# Atovaquone effect on polar metabolites of Plasmodium falciparum 3D7-infected human red blood cells

Red blood cell cultures infected with Plasmodium falciparum 3D7 were exposed to 10 nM atovaquone for 2.5 hours and compared with untreated cultures handled alongside them. Atovaquone inhibits the parasite's mitochondrial cytochrome bc1 complex. In blood-stage parasites, the main job of the electron transport chain is to reoxidize ubiquinone for dihydroorotate dehydrogenase, a step in de novo pyrimidine synthesis. Polar metabolites were measured by LC-MS in negative ion mode.

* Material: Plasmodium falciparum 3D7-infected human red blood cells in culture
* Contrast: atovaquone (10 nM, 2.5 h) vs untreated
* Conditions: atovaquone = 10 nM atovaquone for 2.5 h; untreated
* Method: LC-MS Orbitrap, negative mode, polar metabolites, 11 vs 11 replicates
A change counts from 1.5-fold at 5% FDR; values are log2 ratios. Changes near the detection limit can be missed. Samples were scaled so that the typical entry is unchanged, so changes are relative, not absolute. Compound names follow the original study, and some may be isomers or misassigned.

Of 94 compounds compared, 2 were higher and 4 lower in “atovaquone” than in “untreated”.

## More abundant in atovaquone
* Dihydroorotic acid  +3.3, q=7e-05
* N-Carbamoylaspartic acid  +2.2, q=0.0001

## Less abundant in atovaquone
* Thymidine  -0.9, q=0.005
* Aconitic acid  -0.9, q=0.0002
* Citric acid or Isocitric acid  -0.8, q=0.009
* Pyruvic acid  -0.7, q=0.001

The largest rises are in dihydroorotic acid and N-carbamoylaspartic acid, which sit just upstream of dihydroorotate dehydrogenase; this is the expected signature of blocking the respiratory chain that regenerates its electron acceptor. Citric or isocitric acid and aconitic acid fall, which may reflect reduced flux through the mitochondrial TCA cycle. Pyruvic acid and thymidine also fall.